Title: CHLRE_16g649400v5 – PUA domain-containing protein, Chlamydomonas reinhardtii

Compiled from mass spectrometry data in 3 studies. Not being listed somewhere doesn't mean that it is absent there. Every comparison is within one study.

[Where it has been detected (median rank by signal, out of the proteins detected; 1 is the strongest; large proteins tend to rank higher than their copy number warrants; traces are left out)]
cultured cells: #4100 of 11000 (1 study)

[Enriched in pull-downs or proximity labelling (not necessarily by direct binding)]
anti-HA pull-downs from Chlamydomonas reinhardtii cells; HA-tagged uL5 pull-down (chloramphenicol) vs untagged control pull-down: 14x (n=3)
anti-HA pull-downs from Chlamydomonas reinhardtii cells; HA-tagged uS3 pull-down (chloramphenicol) vs wild-type untagged control pull-down: quantified only in uS3 chloramphenicol (n=3)
anti-HA pull-downs of plastid ribosomes (uL5c-HA) from Chlamydomonas reinhardtii CC-1690 cells vs anti-HA pull-downs from Chlamydomonas reinhardtii CC-1690 cells without HA-tagged protein; uL5c-HA pull-down vs untagged control, both after 15 min at 40 °C: quantified only in L5-HA 15 min heat (n=3)